**RAB3A (RAB3A, member RAS oncogene family) in Equus caballus**

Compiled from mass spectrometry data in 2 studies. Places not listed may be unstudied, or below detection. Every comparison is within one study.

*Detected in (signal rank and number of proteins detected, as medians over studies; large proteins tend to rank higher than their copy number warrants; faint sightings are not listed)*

  right ventricle: no. 1400 of 4600 (1 study)
  left ventricle: no. 1300 of 3600 (2 studies, 1300 to 1400)
  left atrium: no. 1400 of 3800 (2 studies, 1300 to 1500)
  right atrium: no. 1500 of 3900 (2 studies)